== GLYMA_13G214600, Acyl carrier protein in Glycine max ==

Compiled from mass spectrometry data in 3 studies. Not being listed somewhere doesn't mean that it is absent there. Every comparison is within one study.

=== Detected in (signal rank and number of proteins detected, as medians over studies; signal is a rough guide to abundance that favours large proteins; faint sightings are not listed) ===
• leaf [no. 840 of 7200 (1 study)]
• tempeh (microbial community with Glycine max) [no. 420 of 1100 (1 study)]
• miso (microbial community with Glycine max) [no. 810 of 1200 (1 study)]
• radicle [no. 1400 of 3100 (1 study)]